== Homo sapiens PHF1 PHD finger protein 1 ==

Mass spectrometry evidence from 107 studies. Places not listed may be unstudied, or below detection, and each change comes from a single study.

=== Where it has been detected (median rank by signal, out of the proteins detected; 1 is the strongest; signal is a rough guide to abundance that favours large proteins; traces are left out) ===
* iPSC-derived macrophages [no. 1900 of 9100 (1 study)]
* naive T cells [no. 1700 of 5400 (1 study)]
* memory T cells [no. 1800 of 5500 (1 study)]
* CD4+CCR6+ T cells [no. 2000 of 5000 (1 study)]
* skin tumor [no. 2700 of 6500 (1 study)]
* CD4+ T cells [no. 1800 of 2700 (1 study)]
* IMR-90 cells [no. 3000 of 7500 (1 study)]
* medulloblastoma [no. 3300 of 8200 (1 study)]
* medulloblastoma tumor [no. 3400 of 8300 (1 study)]
* LM2 cells [no. 3300 of 7100 (1 study)]
* peripheral blood mononuclear cells [no. 3100 of 5700 (2 studies, 2700 to 3500)]
* glioma stem cells [no. 3500 of 7000 (1 study)]
* D283 Med cells [no. 4100 of 9600 (1 study)]
* melanoma [no. 3800 of 7300 (1 study)]
* fibroblasts (Homo sapiens with Murine respirovirus) [no. 3800 of 7300 (1 study)]
* bone marrow plasma cells [no. 3500 of 5900 (1 study)]
* pancreatic islets [no. 3900 of 6900 (1 study)]
* blood neutrophils [no. 3300 of 4800 (2 studies, 3100 to 3400)]
* MIA PaCa-2 cells [no. 4200 of 7800 (2 studies, 3800 to 4500)]
* DKFZ-BT40 cells [no. 3600 of 5600 (1 study)]
* lung adenocarcinoma cells [no. 4100 of 7100 (2 studies, 3900 to 4200)]
* cerebral organoids [no. 4300 of 7500 (3 studies, 3700 to 5400)]
* articular chondrocytes [no. 4200 of 7200 (1 study)]
* mesenchymal stem cells [no. 4100 of 6800 (1 study)]
* OVCAR-8 cells [no. 3800 of 6000 (1 study)]
* MFM223 and MDA-MB-231 cells [no. 4100 of 6900 (1 study)]
* prostate cancer cells [no. 4900 of 9600 (1 study)]
* exocrine pancreas [no. 4100 of 6700 (1 study)]
* MDA-MB-231 cells [no. 4200 of 7000 (5 studies, 3000 to 5500)]
* DKFZ-BT66 cells [no. 3800 of 5700 (1 study)]
* PC-3 cells [no. 4900 of 9000 (1 study)]
* iPSC-derived neurons [no. 4500 of 7600 (2 studies, 3800 to 5200)]
* fibroblasts [no. 4500 of 7500 (2 studies, 3800 to 5100)]
* THP-1 macrophages (Homo sapiens with Vaccinia virus) [no. 4400 of 7200 (1 study)]
* THP-1 macrophages [no. 4400 of 7100 (1 study)]
* HFFF-TERT fibroblasts (Homo sapiens with human cytomegalovirus) [no. 4500 of 7300 (1 study)]
* TIG-3 cells [no. 4500 of 6700 (1 study)]
* K029A cells [no. 4500 of 6600 (1 study)]
* LNCaP cells [no. 4400 of 6300 (1 study)]
* MM.1S cells [no. 4900 of 7600 (2 studies, 4500 to 5200)]
* NCI-H660 cells [no. 5400 of 9500 (1 study)]
* Jurkat cells [no. 4700 of 7000 (2 studies, 4000 to 5400)]
* thoracic aorta [no. 4600 of 6800 (1 study)]
* MDA-MB-468 cells [no. 5300 of 8800 (2 studies, 4200 to 6400)]
* prostate cancer organoids [no. 4800 of 7100 (1 study)]
* HMC3 cells [no. 5100 of 8100 (2 studies, 4600 to 5600)]
* BT-20 cells [no. 5100 of 8100 (1 study)]
* SK-MEL-28 cells [no. 5900 of 11000 (1 study)]
* MCF7 cells [no. 5400 of 8900 (1 study)]
* K562 cells [no. 5200 of 8300 (2 studies, 5200 to 5300)]
* lung [no. 5700 of 9800 (2 studies, 5600 to 5800)]
* SU.86.86 cells [no. 5200 of 7900 (1 study)]
* iPSC-derived cardiomyocytes [no. 6200 of 11000 (1 study)]
* HEK293 cells [no. 5600 of 8900 (3 studies, 5100 to 7000)]
* HEK293 Flp-In cells [no. 5500 of 8400 (1 study)]
* KCNR cells [no. 5700 of 8700 (1 study)]
* MAST109 cells [no. 5700 of 8700 (1 study)]
* iPSC-derived dopaminergic neurons [no. 5700 of 8800 (1 study)]
* HCT116 cells [no. 6400 of 11000 (1 study)]
* LP-1 cells [no. 5600 of 8100 (1 study)]
* ARPE-19 cells [no. 5700 of 8300 (1 study)]
* SH-SY5Y cells [no. 5900 of 8700 (1 study)]
* Mast97 cells [no. 5900 of 8700 (1 study)]
* Merkel cell carcinoma xenograft tumor (Homo sapiens with Mus musculus) [no. 6600 of 11000 (1 study)]
* Huh7 cells [no. 6700 of 11000 (1 study)]
* A375 cells [no. 6100 of 9000 (1 study)]
* 1321N1 cells [no. 7200 of 11000 (1 study)]
* LS180 cells [no. 7500 of 11000 (1 study)]

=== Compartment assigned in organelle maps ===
* nucleus, including speckles [HCC827 cells, MCF7 cells, NCI-H322 cells, U251 cells]
* nucleus [NCI-H1568 cells, NCI-H1975 cells]

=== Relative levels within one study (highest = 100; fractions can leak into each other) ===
* MDA-MB-231 cells 100, SUM185PE cells 77, MDA-MB-468 cells 60, BT-549 cells 60, down to HCC2157 cells 29
* COG-LL-394h cells 100, COG-LL-355h cells 78, DND-41 cells 52, COG-LL-402h cells 49, down to NALM-6 cells 12
* COG-LL-355h cells 100, TALL-104 cells 91, DND-41 cells 66, COG-LL-394h cells 64, down to COG-LL-317 cells 34

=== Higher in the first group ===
* gefitinib (48 h) vs untreated, both with BCL6 siRNA [human A431 epidermoid carcinoma cells]: 1.4-fold (n=3)
* auxin-induced UPF1 depletion (24 h) vs DMSO [human HCT116 cells with auxin-inducible degron-tagged UPF1]: 1.9-fold (n=4)
* COX6B1 knockout vs wild type [human HEK293 cells]: 1.5-fold (n=3)
* Torin2 (24 h) vs DMSO [human HMC3 microglial cells]: 1.8-fold (n=3)
* FAM134A/B/C triple knockout vs wild type [day-12 induced neurons derived from human H9 embryonic stem cells]: 1.3-fold (n=3)
* FAM134A/B/C, TEX264 and CCPG1 quintuple knockout vs wild type [day-12 induced neurons derived from human H9 embryonic stem cells]: 1.5-fold (n=3)
* day 7 of neuronal induction vs undifferentiated iPSCs [human iPSC-derived cells carrying doxycycline-inducible NGN2, cultured feeder-free]: 3.1-fold (n=3)
* day 14 of neuronal induction vs undifferentiated iPSCs [human iPSC-derived cells carrying doxycycline-inducible NGN2, cultured feeder-free]: 3.1-fold (n=3)
* iPSC 201B7 vs parental dermal fibroblasts [human induced pluripotent stem cells 201B7 vs human dermal fibroblasts HDF1388 in culture]: 3.5-fold (n=3)
* day 17 of differentiation vs day 0 [human induced pluripotent stem cells differentiated into keratinocytes in culture]: 1.9-fold (n=5)
* day 3 of neuronal differentiation vs undifferentiated iPSCs [human KOLF2.1J iPSCs differentiated into neurons in culture]: 2.1-fold (n=5)
* day 7 of neuronal differentiation vs undifferentiated iPSCs [human KOLF2.1J iPSCs differentiated into neurons in culture]: 3.2-fold (n=5)
* day 10 of neuronal differentiation vs undifferentiated iPSCs [human KOLF2.1J iPSCs differentiated into neurons in culture]: 3.1-fold (n=5)
* day 14 of neuronal differentiation vs undifferentiated iPSCs [human KOLF2.1J iPSCs differentiated into neurons in culture]: 2.8-fold (n=5); this study has 2 more such comparisons
* day 4 of differentiation vs day 0 iPSCs [human Ff-I01 iPSCs differentiated into hepatocyte-like cells in 2D culture]: 1.8-fold (n=2)
* day 7 of differentiation vs day 0 iPSCs [human Ff-I01 iPSCs differentiated into hepatocyte-like cells in 2D culture]: 2.6-fold (n=3)
* day 9 of differentiation vs day 0 iPSCs [human Ff-I01 iPSCs differentiated into hepatocyte-like cells in 2D culture]: 1.7-fold (n=3)
* day 11 of differentiation vs day 0 iPSCs [human Ff-I01 iPSCs differentiated into hepatocyte-like cells in 2D culture]: 1.6-fold (n=3)
* pitavastatin (24 h) vs DMSO, in BRAF-inhibitor resistant cells [human K029A melanoma cells]: 1.4-fold (n=3)
* 10 nM R1881 vs ethanol vehicle [human LNCaP cells grown in charcoal-stripped serum medium]: 2.6-fold (n=3)
* compound T (48 h) vs DMSO [human LNCaP cells]: 1.8-fold (n=3)
* co-culture with neural progenitor cells vs spheroids alone [human MCF-7 breast cancer cells FACS-sorted from 3D spheroids]: 2.1-fold (n=4)
* long-term estrogen-deprived (LTED) vs parental, both serum-starved and unstimulated [human MCF7 breast cancer cells]: 2.3-fold (n=3)
* tamoxifen-resistant (TAMR) vs parental, both serum-starved and unstimulated [human MCF7 breast cancer cells]: 1.9-fold (n=3)
* long-term estrogen-deprived (LTED) cells in their own estrogen-free medium vs parental cells in normal medium [human MCF7 breast cancer cells]: 1.8-fold (n=3)
* tamoxifen-resistant (TAMR) cells with 4-hydroxytamoxifen vs parental cells in normal medium [human MCF7 breast cancer cells]: 1.6-fold (n=3)
* long-term estrogen deprivation vs parental regular medium [human MCF7 breast cancer cells]: 1.9-fold (n=3)
* ONECUT2 induction with doxycycline vs uninduced [human NCI-H510 small cell lung cancer cells with doxycycline-inducible ONECUT2]: quantified only in ONECUT2 induced (n=4)
* 5 uM brequinar (24 h) vs DMSO [human PaTu-8902 pancreatic cancer cells]: 1.4-fold (n=3)
* 5 uM brequinar (24 h) vs DMSO [human PaTu-8988T pancreatic cancer cells]: 1.5-fold (n=3)
* CTCF degradation by IAA (48 h) vs untreated [human SEM B-cell acute lymphoblastic leukemia cells carrying an auxin-inducible degron on CTCF]: 1.3-fold (n=3)
* acidic pH 6.4 vs pH 7.4, both in hypoxia [human SW1222 colorectal cancer cells]: 1.7-fold (n=3)
* DON vs untreated [human U1 promonocytic cells latently infected with HIV-1]: 1.8-fold (n=3)
* DON plus prostratin vs untreated [human U1 promonocytic cells latently infected with HIV-1]: 1.8-fold (n=3)
* temozolomide for 6 days vs untreated [human U251 glioblastoma cells under continuous temozolomide treatment]: 1.9-fold (n=5)
* 1 nM R1881 for 28 h vs DMSO [human VCaP prostate cancer cells after 2 days in hormone-deprived medium]: 1.9-fold (n=3)

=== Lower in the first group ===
* EBV infection (2 days) vs uninfected [primary B cells isolated from human peripheral blood and cultured]: 1.9-fold (n=3)
* EBV infection (4 days) vs uninfected [primary B cells isolated from human peripheral blood and cultured]: 7.7-fold (n=3)
* EBV infection (7 days) vs uninfected [primary B cells isolated from human peripheral blood and cultured]: 11-fold (n=3)
* EBV infection (14 days) vs uninfected [primary B cells isolated from human peripheral blood and cultured]: 12-fold (n=3)
* EBV infection (28 days) vs uninfected [primary B cells isolated from human peripheral blood and cultured]: 8.9-fold (n=3)
* chronic BRAF-inhibitor resistant vs parental, both DMSO-treated [human K029A melanoma cells]: 1.8-fold (n=3)
* pitavastatin plus GGPP vs pitavastatin alone, in BRAF-inhibitor resistant cells [human K029A melanoma cells]: 1.4-fold (n=3)
* RMC-7977 (168 h) vs DMSO [human PANC-1 pancreatic cancer cells]: 1.8-fold (n=3)
* 5 uM brequinar (7 days) vs DMSO [human PaTu-8902 pancreatic cancer cells]: 1.4-fold (n=3)
* 48 h after enzymatic dissociation vs undissociated monolayer [human induced pluripotent stem cell-derived retinal pigment epithelium monolayers]: 1.4-fold (n=3)

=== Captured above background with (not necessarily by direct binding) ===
* EZH2 pull-down vs IgG control [anti-EZH2 pull-downs from human DIPG007 diffuse midline glioma cells vs anti-IgG control pull-downs from human DIPG007 diffuse midline glioma cells]: quantified only in EZH2 IP (n=3)
* EED pull-down vs IgG control, cycling cells [anti-EED pull-downs from human fibroblasts vs anti-IgG pull-downs from human fibroblasts]: 14-fold (n=3)
* EZH1 pull-down vs IgG control, cycling cells [anti-EZH1 pull-downs from human fibroblasts vs anti-IgG pull-downs from human fibroblasts]: 14-fold (n=3)
* EZH1 pull-down vs IgG control, quiescent cells [anti-EZH1 pull-downs from human fibroblasts vs anti-IgG pull-downs from human fibroblasts]: 15-fold (n=3)
* IQGAP3 promoter region 2 DNA pull-down vs control pull-down [biotinylated DNA pull-downs from nuclear extracts of human glioblastoma stem cells]: quantified only in promoter region 2 (n=2)
* EPOP wild-type pull-down vs GFP alone [anti-FLAG pull-downs from human HEK293 cells stably expressing FLAG-HA-EPOP vs anti-FLAG pull-downs from human HEK293 cells stably expressing FLAG-HA-GFP]: quantified only in EPOP WT (n=4)
* EPOP L40A pull-down vs GFP alone [anti-FLAG pull-downs from human HEK293 cells stably expressing FLAG-HA-EPOP vs anti-FLAG pull-downs from human HEK293 cells stably expressing FLAG-HA-GFP]: quantified only in EPOP L40A (n=4)
* anti-EZH2 pull-down vs IgG control [immunoprecipitates from human LM MEL45 melanoma cells]: quantified only in EZH2 IP (n=3)
* EZH2 ProtA-TurboID vs IgG control, after DMSO [human NCI-H69 small cell lung cancer cells]: 46-fold (n=3)
* Flag-Tet2CD pull-down vs empty vector pull-down [anti-FLAG pull-downs from human SW480 colon cancer cells]: quantified only in SW480 Tet2CD (n=3, technical repeats)
* Flag-Tet2CD pull-down vs empty vector pull-down [anti-FLAG pull-downs from human SW620 colon cancer cells]: quantified only in SW620 Tet2CD (n=3, technical repeats)
* Flag-EZH2 pull-down vs untagged control, wild-type cells [anti-FLAG pull-downs from nuclear extracts of human U2OS cells]: quantified only in EZH2-Flag WT (n=3)
* H3K9me3-targeted ProtA-Turbo vs IgG-targeted control [streptavidin pull-downs after antibody-targeted ProtA-Turbo biotinylation in human U937 cells]: 6.4-fold (n=3)

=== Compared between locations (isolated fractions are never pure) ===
* nucleus vs cytosol, resting cells [Homo sapiens CD4+ T cells]: 3.7-fold higher (n=3)
* nuclear vs cytoplasmic fraction, mock-infected [Homo sapiens foreskin fibroblasts]: quantified only in Nucleus mock (n=3)

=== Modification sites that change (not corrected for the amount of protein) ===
* S20 phosphorylation (O43189): LB-100 (4 µM, 12 h) vs untreated [human SW-480 colorectal adenocarcinoma cells]: 1.5-fold higher (n=4)
* S420 phosphorylation (O43189): 10% serum (10 min) vs untreated [human cardiac myocytes (HCM) in culture]: 2.5-fold higher (n=4)
* S420 phosphorylation (O43189): 10% serum (10 min) vs untreated [human DLD-1 cells]: 11-fold higher (n=4)
* S420 phosphorylation (O43189): 10% serum (10 min) vs untreated [human ML-1 cells]: 38-fold higher (n=4)
* S504 phosphorylation (O43189): 10% serum (10 min) vs untreated [human cardiac myocytes (HCM) in culture]: 3.6-fold higher (n=4)
* S504 phosphorylation (O43189): 10% serum (10 min) vs untreated [human ML-1 cells]: 2.4-fold higher (n=4)